== CELE_Y25C1A.13 Delta(3,5)-Delta(2,4)-dienoyl-CoA isomerase, mitochondrial in Caenorhabditis elegans ==

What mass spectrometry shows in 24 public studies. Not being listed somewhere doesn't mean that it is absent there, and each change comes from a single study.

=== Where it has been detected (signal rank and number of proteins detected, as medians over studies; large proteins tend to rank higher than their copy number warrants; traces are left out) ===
* dauer larva [rank 680 of 3100 (1 study)]
* young adult [rank 1000 of 5200 (2 studies, 670 to 1400)]
* whole animal [rank 1000 of 4700 (4 studies, 950 to 1100)]
* whole worm [rank 570 of 1400 (1 study)]
* whole body [rank 1200 of 4700 (7 studies, 530 to 2300)]
* intestine [rank 930 of 2100 (1 study)]
* whole organism [rank 1400 of 4100 (6 studies, 790 to 1800)]
* larva [rank 1300 of 3300 (1 study)]
* adult worm [rank 1300 of 1900 (1 study)]

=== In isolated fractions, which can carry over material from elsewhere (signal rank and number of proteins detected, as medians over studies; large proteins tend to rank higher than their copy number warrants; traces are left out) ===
* whole-animal lysate, soluble fraction [rank 610 of 4000 (1 study)]

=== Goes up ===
* adult day 10 vs adult day 1 — single whole adult Caenorhabditis elegans worms — 2.1× (n=10)
* adult day 5 vs adult day 1 — single whole adult Caenorhabditis elegans worms — 1.6× (n=11)
* day 5 vs day 1 of adulthood, wild type — whole adult C. elegans worms — 1.6× (n=4)
* Pseudomonas aeruginosa PA14 infection vs E. coli OP50 in npr-8 mutant worms — whole adult Caenorhabditis elegans npr-8 mutant worms — 2.4× (n=5)

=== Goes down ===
* L3 larvae (exiting dauer) vs dauer larvae — whole daf-2(e1370) mutant Caenorhabditis elegans larvae — 4.8× (n=3)
* ufd-3 mutant vs wild type — whole Caenorhabditis elegans worms — 1.8× (n=3)

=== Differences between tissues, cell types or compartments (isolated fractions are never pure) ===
* gonad vs intestine, single-worm tissue — Caenorhabditis elegans — quantified only in intestine, 1 worm (n=6)
* gonad vs intestine — Caenorhabditis elegans — 23× lower (n=3)